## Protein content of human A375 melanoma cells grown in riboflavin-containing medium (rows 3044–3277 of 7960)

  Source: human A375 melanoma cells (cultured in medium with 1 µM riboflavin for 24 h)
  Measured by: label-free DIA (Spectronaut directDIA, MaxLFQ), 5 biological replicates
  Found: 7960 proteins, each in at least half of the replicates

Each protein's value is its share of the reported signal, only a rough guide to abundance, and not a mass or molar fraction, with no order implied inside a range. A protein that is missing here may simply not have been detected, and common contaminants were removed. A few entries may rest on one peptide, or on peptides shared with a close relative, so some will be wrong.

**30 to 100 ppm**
AAK1 [Q2M2I8]; ABCB7 [O75027]; ACP2 [P11117]; AIDA [Q96BJ3]; AIFM2 [Q9BRQ8]; AK3 [Q9UIJ7]; ANAPC1 [Q9H1A4]; ANAPC7 [Q9UJX3]; APIP [Q96GX9]; APOOL [Q6UXV4]; ARIH2 [O95376]; ARMC8 [Q8IUR7]; BRD2 [P25440]; BUD13 [Q9BRD0]; CCNT1 [O60563].
CD151 [P48509]; CDC16 [Q13042]; CHKA [P35790]; COX7C [P15954]; DHFR [P00374]; DNAJC10 [Q8IXB1]; ECD [O95905]; EGLN1 [Q9GZT9]; ELL [P55199]; EMC3 [Q9P0I2]; ERC1 [Q8IUD2]; ERCC4 [Q92889]; EXOC7 [Q9UPT5]; FAR1 [Q8WVX9]; FKBP8 [Q14318].
FOXRED1 [Q96CU9]; GPATCH8 [Q9UKJ3]; GRN [P28799]; GUSB [P08236]; HLA-DPB1 [P04440]; HMGN2 [P05204]; INTS5 [Q6P9B9]; ITGB3 [P05106]; KGD4 [P82909]; LCMT2 [O60294]; LSM14B [Q9BX40]; MAGT1 [Q9H0U3]; MAP4K4 [O95819]; MAPRE3 [Q9UPY8]; MARCHF5 [Q9NX47].
MED6 [O75586]; MGST3 [O14880]; MRPS21 [P82921]; MT-ND1 [P03886]; MTOR [P42345]; MVB12A [Q96EY5]; MYCBP [Q99417]; NDRG3 [Q9UGV2]; NDUFV2 [P19404]; NFATC2IP [Q8NCF5]; NFRKB [Q6P4R8]; NOA1 [Q8NC60]; NOP9 [Q86U38]; NT5DC3 [Q86UY8]; OSBPL10 [Q9BXB5].
PCYOX1 [Q9UHG3]; PHF3 [Q92576]; PNKP [Q96T60]; POLD2 [P49005]; POLR3D [P05423]; POLR3E [Q9NVU0]; PPFIA1 [Q13136]; PPIP5K2 [O43314]; PPP4R1 [Q8TF05]; PPP4R3A [Q6IN85]; PPP4R3B [Q5MIZ7]; RABEPK [Q7Z6M1]; RABL6 [Q3YEC7]; RPF2 [Q9H7B2]; RPLP0P6 [Q8NHW5].
RWDD4 [Q6NW29]; SHCBP1 [Q8NEM2]; SMARCAD1 [Q9H4L7]; SMG1 [Q96Q15]; SPTLC2 [O15270]; SRCAP [Q6ZRS2]; SRPK1 [Q96SB4]; STX5 [Q13190]; TAF7 [Q15545]; TBC1D4 [O60343]; TENM3 [Q9P273]; TIMP1 [P01033]; TMA16 [Q96EY4]; TMEM70 [Q9BUB7]; TRIP10 [Q15642].
UBE2O [Q9C0C9]; UPF3B [Q9BZI7]; VAMP7 [P51809]; VPS36 [Q86VN1]; WDR75 [Q8IWA0]; WIPF2 [Q8TF74]; YJU2 [Q9BW85]; ZC3HC1 [Q86WB0]; ZMYM2 [Q9UBW7].

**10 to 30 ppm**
ABCC4 [O15439]; ACSL1 [P33121]; ACSS2 [Q9NR19]; AHR [P35869]; AKR1C1 [Q04828]; AKT3 [Q9Y243]; ANAPC4 [Q9UJX5]; ANKRD50 [Q9ULJ7]; ARHGDIB [P52566]; ATRIP [Q8WXE1]; BLVRB [P30043]; CALU [O43852]; CBX5 [P45973]; CCNH [P51946]; CD9 [P21926]; CDC42BPA [Q5VT25]; CENPB [P07199]; CHD1 [O14646]; CHD8 [Q9HCK8]; CHMP7 [Q8WUX9]; CLASP2 [O75122]; CMC2 [Q9NRP2]; CMTM3 [Q96MX0]; COA7 [Q96BR5]; COG2 [Q14746]; COG6 [Q9Y2V7]; COX5B [P10606]; CREB1 [P16220]; CRIPT [Q9P021].
CTDP1 [Q9Y5B0]; CWC25 [Q9NXE8]; DCTN6 [O00399]; DDA1 [Q9BW61]; DHX8 [Q14562]; DNAJB12 [Q9NXW2]; DOCK5 [Q9H7D0]; ECI2 [O75521]; EDEM3 [Q9BZQ6]; ERBIN [Q96RT1]; ERO1B [Q86YB8]; FAM120B [Q96EK7]; FANCD2 [Q9BXW9]; FLAD1 [Q8NFF5]; FMNL3 [Q8IVF7]; GABARAP [O95166]; GIT2 [Q14161]; GSTM3 [P21266]; GTPBP3 [Q969Y2]; H2AC20/H2AC18 [Q16777]; HAUS8 [Q9BT25]; HDAC7 [Q8WUI4]; HNRNPLL [Q8WVV9]; IFRD2 [Q12894]; INPPL1 [O15357]; IRAK1 [P51617]; KHDRBS3 [O75525]; KIN [O60870]; LAMTOR1 [Q6IAA8].
LAMTOR3 [Q9UHA4]; LSM3 [P62310]; MAP1LC3B2/MAP1LC3B [A6NCE7]; MBD2 [Q9UBB5]; MEAF6 [Q9HAF1]; MED14 [O60244]; MIPEP [Q99797]; MOB1A [Q9H8S9]; MORF4L1 [Q9UBU8]; MPHOSPH6 [Q99547]; MRPL20 [Q9BYC9]; MRPL34 [Q9BQ48]; MRPS25 [P82663]; MRPS35 [P82673]; MRPS5 [P82675]; MT-ND4 [P03905]; MTIF2 [P46199]; MYL6 [P60660]; MYO1D [O94832]; NEDD4 [P46934]; NF2 [P35240]; NFIX [Q14938]; NFXL1 [Q6ZNB6]; NRF1 [Q16656]; NT5C3A [Q9H0P0]; NT5E [P21589]; NUDT2 [P50583]; NUDT3 [O95989]; OSBPL11 [Q9BXB4].
PANK4 [Q9NVE7]; PCBP4 [P57723]; PCLAF [Q15004]; PDF [Q9HBH1]; PDLIM2 [Q96JY6]; PGRMC1 [O00264]; PHF6 [Q8IWS0]; PLGRKT [Q9HBL7]; PPP2R5E [Q16537]; PRKACA [P17612]; PSMB8 [P28062]; PTDSS2 [Q9BVG9]; R3HCC1 [Q9Y3T6]; RAB4A [P20338]; RUNX1 [Q01196]; SACS [Q9NZJ4]; SAMD9 [Q5K651]; SDF2L1 [Q9HCN8]; SEPHS2 [Q99611]; SH3GLB1 [Q9Y371]; SLBP [Q14493]; SLC35E1 [Q96K37]; SMARCA2 [P51531]; SORBS3 [O60504]; SPANXB1 [Q9NS25]; SPECC1L [Q69YQ0]; SPO11 [Q9Y5K1]; TACC1 [O75410]; TAPBP [O15533].
TARS2 [Q9BW92]; TBK1 [Q9UHD2]; THADA [Q6YHU6]; TMEM160 [Q9NX00]; TMEM192 [Q8IY95]; TMEM263 [Q8WUH6]; TOR1A [O14656]; TRMT1L [Q7Z2T5]; TRRAP [Q9Y4A5]; TSPYL1 [Q9H0U9]; TTC27 [Q6P3X3]; USP47 [Q96K76]; UTRN [P46939]; WAPL [Q7Z5K2]; WDR55 [Q9H6Y2]; WIPF1 [O43516]; XPO4 [Q9C0E2]; ZCCHC8 [Q6NZY4]; ZRANB2 [O95218].